## Whole-cell proteome of Francisella novicida U112 parental strain in exponential growth (rows 1–262 of 1310)

Francisella novicida U112 is a model relative of the tularemia agent and carries two native CRISPR-Cas systems, type II-B (Cas9) and type V-A (Cas12). Cells of the parental strain were grown in brain heart infusion broth to mid-exponential phase, when they are rod-shaped. They were lysed by sonication, and the cleared lysate was digested and measured by label-free mass spectrometry.

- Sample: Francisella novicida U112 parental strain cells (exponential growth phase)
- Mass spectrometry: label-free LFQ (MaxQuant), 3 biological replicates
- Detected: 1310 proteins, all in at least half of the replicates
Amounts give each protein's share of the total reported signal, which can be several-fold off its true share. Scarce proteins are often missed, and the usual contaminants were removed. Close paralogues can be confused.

rank	symbol	protein name	abundance (%)
1	tuf	Elongation factor Tu	3.8
2	rplL	Large ribosomal subunit protein bL12	3.4
3	hupB	DNA-binding protein HU-beta	1.5
4	acpP	Acyl carrier protein	1.4
5	rpsC	Small ribosomal subunit protein uS3	1.1
6	rpsP	Small ribosomal subunit protein bS16	1.1
7	rplA	Large ribosomal subunit protein uL1	1
8	rpsI	Small ribosomal subunit protein uS9	1
9	rplE	Large ribosomal subunit protein uL5	1
10	rpmB	Large ribosomal subunit protein bL28	0.98
11	FTN_0714	PKD/Chitinase domain-containing protein	0.89
12	rplF	Large ribosomal subunit protein uL6	0.89
13	rpsD	Small ribosomal subunit protein uS4	0.87
14	rplN	Large ribosomal subunit protein uL14	0.84
15	rpmC	Large ribosomal subunit protein uL29	0.83
16	rplY	Large ribosomal subunit protein bL25	0.81
17	fusA	Elongation factor G	0.81
18	rpsJ	Small ribosomal subunit protein uS10	0.81
19	rplQ	Large ribosomal subunit protein bL17	0.81
20	rpsG	Small ribosomal subunit protein uS7	0.81
21	rplK	Large ribosomal subunit protein uL11	0.81
22	cspC	Cold shock protein, DNA-binding	0.8
23	ppa	Inorganic pyrophosphatase	0.8
24	rpsT	Small ribosomal subunit protein bS20	0.8
25	rpsS	Small ribosomal subunit protein uS19	0.78
26	rplX	Large ribosomal subunit protein uL24	0.77
27	rplP	Large ribosomal subunit protein uL16	0.76
28	FTN_0958	Glutathione-dependent peroxiredoxin	0.73
29	rplO	Large ribosomal subunit protein uL15	0.72
30	rplV	Large ribosomal subunit protein uL22	0.72
31	rplD	Large ribosomal subunit protein uL4	0.71
32	rpsA	Small ribosomal subunit protein bS1	0.7
33	gdhA	Glutamate dehydrogenase	0.69
34	rplU	Large ribosomal subunit protein bL21	0.68
35	rpsF	Small ribosomal subunit protein bS6	0.65
36	rplS	Large ribosomal subunit protein bL19	0.64
37	rpsB	Small ribosomal subunit protein uS2	0.64
38	atpA	ATP synthase subunit alpha	0.63
39	rplI	Large ribosomal subunit protein bL9	0.62
40	rpsK	Small ribosomal subunit protein uS11	0.62
41	rplJ	Large ribosomal subunit protein uL10	0.61
42	mdh	Malate dehydrogenase	0.6
43	rplR	Large ribosomal subunit protein uL18	0.6
44	rplW	Large ribosomal subunit protein uL23	0.6
45	rpmH	Large ribosomal subunit protein bL34	0.58
46	ftsZ	Cell division protein FtsZ	0.58
47	rpsL	Small ribosomal subunit protein uS12	0.57
48	fopA	OmpA family protein	0.57
49	rpsR	Small ribosomal subunit protein bS18	0.57
50	tsf	Elongation factor Ts	0.55
51	rplB	Large ribosomal subunit protein uL2	0.55
52	rplC	Large ribosomal subunit protein uL3	0.55
53	groEL	Chaperonin GroEL	0.53
54	rpmA	Large ribosomal subunit protein bL27	0.53
55	rpsH	Small ribosomal subunit protein uS8	0.53
56	rplT	Large ribosomal subunit protein bL20	0.53
57	rpsM	Small ribosomal subunit protein uS13	0.52
58	rpsE	Small ribosomal subunit protein uS5	0.51
59	rpsQ	Small ribosomal subunit protein uS17	0.5
60	FTN_1465	Two-component response regulator	0.5
61	rpmF	Large ribosomal subunit protein bL32	0.49
62	atpD	ATP synthase subunit beta	0.48
63	rpmI	Large ribosomal subunit protein bL35	0.48
64	rplM	Large ribosomal subunit protein uL13	0.46
65	tig	Trigger factor	0.45
66	gapA	Glyceraldehyde-3-phosphate dehydrogenase	0.44
67	FTN_0119	Uncharacterized protein	0.44
68	sucC	Succinate--CoA ligase [ADP-forming] subunit beta	0.42
69	rpsN	Small ribosomal subunit protein uS14	0.42
70	rpsO	Small ribosomal subunit protein uS15	0.41
71	FTN_0973	Peroxiredoxin of the AhpC/TSA family	0.39
72	fabl	Enoyl-[acyl-carrier-protein] reductase	0.38
73	FTN_0427	Uncharacterized protein	0.37
74	sucD	Succinate--CoA ligase	0.37
75	rpoC	DNA-directed RNA polymerase subunit beta'	0.37
76	uspA	Universal stress protein	0.36
77	ilvC	ketol-acid reductoisomerase	0.36
78	aceE	Pyruvate dehydrogenase E1 component	0.36
79	accB	Biotin carboxyl carrier protein of acetyl-CoA carboxylase	0.35
80	groES	Co-chaperonin GroES	0.35
81	rpmG	Large ribosomal subunit protein bL33	0.35
82	hfq	RNA-binding protein Hfq	0.33
83	FTN_0907	serine-type D-Ala-D-Ala carboxypeptidase	0.32
84	sodB	Superoxide dismutase	0.32
85	FTN_0771	Protein-disulfide isomerase	0.31
86	ppiC	Peptidyl-prolyl cis-trans isomerase C	0.29
87	acnA	Aconitate hydratase	0.29
88	FTN_1415	Thioredoxin	0.28
89	dnaK	Chaperone protein DnaK	0.28
90	rpsU	Small ribosomal subunit protein bS21	0.28
91	ndk	Nucleoside diphosphate kinase	0.27
92	lpdA	Dihydrolipoyl dehydrogenase	0.26
93	aceF	Acetyltransferase component of pyruvate dehydrogenase complex	0.26
94	rpoA1	DNA-directed RNA polymerase subunit alpha 1	0.26
95	FTN_0772	Peptidyl-prolyl cis-trans isomerase FKBP-type N-terminal domain-containing protein	0.25
96	FTN_1296	Ribosome hibernation promoting factor	0.25
97	atpF	ATP synthase subunit b	0.24
98	FTN_1101	Uncharacterized protein	0.24
99	frr	Ribosome-recycling factor	0.24
100	pdxS	Pyridoxal 5'-phosphate synthase subunit PdxS	0.23
101	cyoB	Cytochrome bo(3) ubiquinol oxidase subunit 1	0.23
102	rpmE	Large ribosomal subunit protein bL31	0.23
103	fbaA	Fructose-1,6-bisphosphate aldolase	0.23
104	eno	Enolase	0.22
105	fabF	3-oxoacyl-[acyl-carrier-protein] synthase 2	0.22
106	FTN_0893	Uncharacterized protein	0.22
107	sucB	Dihydrolipoyllysine-residue succinyltransferase component of 2-oxoglutarate dehydrogenase complex	0.21
108	gpmI	2,3-bisphosphoglycerate-independent phosphoglycerate mutase	0.21
109	accC	Biotin carboxylase	0.21
110	FTN_1734	Uncharacterized protein	0.21
111	sdhA	Succinate dehydrogenase flavoprotein subunit	0.21
112	sdhB	Fumarate reductase iron-sulfur subunit	0.2
113	rpoB	DNA-directed RNA polymerase subunit beta	0.2
114	rpoA2	DNA-directed RNA polymerase subunit alpha 2	0.2
115	rpoZ	DNA-directed RNA polymerase subunit omega	0.2
116	gltA	Citrate synthase	0.2
117	FTN_1451	Uncharacterized protein	0.2
118	FTN_0911	Glycosyl hydrolases family 31 protein	0.19
119	efp	Elongation factor P	0.19
120	tpiA	Triosephosphate isomerase	0.19
121	pyk	Pyruvate kinase	0.18
122	iglC	Intracellular growth locus protein C	0.18
123	deoD	Uridine phosphorylase	0.18
124	FTN_0921	Peptidyl-prolyl cis-trans isomerase	0.18
125	topA	DNA topoisomerase 1	0.18
126	FTN_0915	Uncharacterized protein	0.18
127	pal	Peptidoglycan-associated lipoprotein, OmpA family	0.17
128	ugpQ	Glycerophosphoryl diester phosphodiesterase	0.17
129	pheT	Phenylalanine--tRNA ligase beta subunit	0.16
130	rpmD	Large ribosomal subunit protein uL30	0.16
131	FTN_1643	Glutaredoxin	0.16
132	glnA	Glutamine synthetase	0.16
133	FTN_1146	Aminotransferase	0.16
134	pnp	Polyribonucleotide nucleotidyltransferase	0.16
135	yajC	Sec translocon accessory complex subunit YajC	0.16
136	prfB	Peptide chain release factor 2	0.15
137	atpC	ATP synthase epsilon chain	0.15
138	ompH	Outer membrane protein OmpH	0.15
139	gyrB	DNA gyrase subunit B	0.15
140	FTN_0471	NADPH-dependent FMN reductase	0.15
141	infB	Translation initiation factor IF-2	0.15
142	infA	Translation initiation factor IF-1	0.15
143	FTN_0856	Thioredoxin	0.15
144	minD	Septum site-determining protein MinD	0.14
145	greA	Transcription elongation factor GreA	0.14
146	nusG	Transcription termination/antitermination protein NusG	0.14
147	rpoD	RNA polymerase sigma factor RpoD	0.14
148	pepO	M13 family metallopeptidase	0.14
149	wbtE	UDP-glucose/GDP-mannose dehydrogenase family protein	0.14
150	aroK	Shikimate kinase	0.14
151	icd	Isocitrate dehydrogenase	0.14
152	pepA	Probable cytosol aminopeptidase	0.14
153	FTN_1621	Predicted NAD/FAD-dependent oxidoreductase	0.13
154	pgk	Phosphoglycerate kinase	0.13
155	FTN_0410	Aminotransferase	0.13
156	htpG	Chaperone protein HtpG	0.13
157	pheS	Phenylalanine--tRNA ligase alpha subunit	0.13
158	tktA	Transketolase	0.13
159	FTN_1196	Nucleoid-associated protein FTN_1196	0.13
160	clpP	ATP-dependent Clp protease proteolytic subunit	0.13
161	FTN_1748	Ferredoxin	0.13
162	bfr	Bacterioferritin	0.13
163	aroG	Phospho-2-dehydro-3-deoxyheptonate aldolase	0.12
164	FTN_1109	Rhodanese-like family protein	0.12
165	gor	Glutathione reductase	0.12
166	dnaN	Beta sliding clamp	0.12
167	rne	Ribonuclease E	0.12
168	leuS	Leucine--tRNA ligase	0.12
169	fabG	3-oxoacyl-[acyl-carrier-protein] reductase	0.12
170	nusA	Transcription termination/antitermination protein NusA	0.12
171	accD	Acetyl-coenzyme A carboxylase carboxyl transferase subunit beta	0.12
172	FTN_0720	Transcriptional regulator, IclR family	0.12
173	iglA	Intracellular growth locus protein A	0.12
174	atpG	ATP synthase gamma chain	0.11
175	glyA	Serine hydroxymethyltransferase	0.11
176	FTN_0841	D-lactate dehydratase	0.11
177	FTN_0044	Uncharacterized protein	0.11
178	maeA	NAD-dependent malic enzyme	0.11
179	secB2	Protein-export protein SecB 2	0.11
180	infC	Translation initiation factor IF-3	0.1
181	fabD	Malonyl CoA-acyl carrier protein transacylase	0.1
182	accA	Acetyl-coenzyme A carboxylase carboxyl transferase subunit alpha	0.1
183	aspS	Aspartate--tRNA(Asp/Asn) ligase	0.1
184	sucA	2-oxoglutarate dehydrogenase complex, E1 component, 2-oxoglutarate decarboxylase	0.099
185	hslU	ATP-dependent protease ATPase subunit HslU	0.099
186	FTN_0908	UPF0250 protein FTN_0908	0.099
187	atpH	ATP synthase subunit delta	0.098
188	FTN_1380	Aspartate/tyrosine/aromatic aminotransferase	0.097
189	nuoF	NADH-quinone oxidoreductase subunit F	0.097
190	ilvB	Acetolactate synthase	0.096
191	FTN_1448	Uncharacterized protein	0.096
192	adk	Adenylate kinase	0.095
193	rsmA	Ribosomal RNA small subunit methyltransferase A	0.094
194	guaB	Inosine-5-monophosphate dehydrogenase	0.093
195	FTN_0957	Short chain dehydrogenase	0.093
196	nuoB	NADH-quinone oxidoreductase subunit B	0.093
197	FTN_0855	Uncharacterized protein	0.093
198	glmM	Phosphoglucosamine mutase	0.092
199	ilvD	Dihydroxy-acid dehydratase	0.09
200	rsfS	Ribosomal silencing factor RsfS	0.09
201	FTN_1444	Ornithine cyclodeaminase	0.089
202	fmt	Methionyl-tRNA formyltransferase	0.089
203	kbl	2-amino-3-ketobutyrate coenzyme A ligase	0.089
204	gcvH	Glycine cleavage system H protein	0.088
205	nrdA	Ribonucleoside-diphosphate reductase	0.088
206	grxA	Glutaredoxin 1	0.088
207	ftnA	Ferritin	0.086
208	iglB	Intracellular growth locus protein B	0.086
209	hslV	ATP-dependent protease HslVU, peptidase subunit	0.086
210	FTN_0874	Iron-sulfur cluster carrier protein	0.085
211	FTN_0839	Succinylglutamate desuccinylase/Aspartoacylase catalytic domain-containing protein	0.084
212	sspA	Stringent starvation protein A	0.083
213	fkpB	Peptidyl-prolyl cis-trans isomerase	0.083
214	FTN_0715	Uncharacterized protein	0.082
215	appC	Cytochrome bd-II terminal oxidase subunit I	0.082
216	dcd	dCTP deaminase	0.081
217	purA	Adenylosuccinate synthetase	0.08
218	putA	Bifunctional protein PutA	0.079
219	nuoG	NADH-quinone oxidoreductase	0.079
220	guaA	GMP synthase [glutamine-hydrolyzing]	0.079
221	FTN_0825	Aldo/keto reductase family protein	0.079
222	tyrS	Tyrosine--tRNA ligase	0.079
223	miaB	tRNA-2-methylthio-N(6)-dimethylallyladenosine synthase	0.079
224	nuoC	NADH-quinone oxidoreductase subunit C	0.077
225	cphB	Cyanophycinase	0.077
226	plsX	Phosphate acyltransferase	0.076
227	FTN_1442	Uncharacterized protein	0.076
228	FTN_1016	Uncharacterized protein	0.075
229	pcp	Pyrrolidone-carboxylate peptidase	0.075
230	katG	Catalase-peroxidase	0.075
231	FTN_0983	ribonucleoside-diphosphate reductase	0.075
232	FTN_1342	Uncharacterized protein	0.074
233	FTN_0279	Oxidoreductase	0.074
234	rho	Transcription termination factor Rho	0.073
235	gyrA	DNA gyrase subunit A	0.073
236	cphA	Cyanophycin synthetase	0.073
237	FTN_1044	Threonine synthase	0.072
238	ffh	Signal recognition particle protein	0.072
239	clpB	Chaperone protein ClpB	0.072
240	ftsA	Cell division protein FtsA	0.07
241	FTN_0040	Uncharacterized protein	0.07
242	FTN_1346	Inositol-1-monophosphatase	0.07
243	wbtH	asparagine synthase (glutamine-hydrolyzing)	0.07
244	serS	Serine--tRNA ligase	0.07
245	FTN_0854	Amidinotransferase	0.069
246	alaS	Alanine--tRNA ligase	0.068
247	grpE	Protein GrpE	0.067
248	proQ	Activator of osmoprotectant transporter ProP	0.067
249	FTN_1433	Uncharacterized protein	0.067
250	thrS	Threonine--tRNA ligase	0.067
251	glmU	Bifunctional protein GlmU	0.067
252	cydB	Cytochrome bd-I terminal oxidase subunit II	0.066
253	pepB	Cytosol aminopeptidase	0.066
254	glmS	Glutamine--fructose-6-phosphate aminotransferase [isomerizing]	0.065
255	bipA	Large ribosomal subunit assembly factor BipA	0.065
256	coaE	Dephospho-CoA kinase	0.065
257	grxB	Glutaredoxin 2	0.065
258	trxB	Thioredoxin reductase	0.065
259	nuoD	NADH-quinone oxidoreductase subunit D	0.064
260	secG	Protein-export membrane protein SecG	0.064
261	ettA	Energy-dependent translational throttle protein EttA	0.064
262	FTN_0753	Uncharacterized protein	0.064

Elongation factor Tu and the ribosomal stalk protein bL12 lead the list, followed by the nucleoid protein HU-beta and acyl carrier protein. Dozens of ribosomal proteins fill the upper ranks, as expected for rapidly dividing bacteria. Cleared lysates can under-represent insoluble membrane material.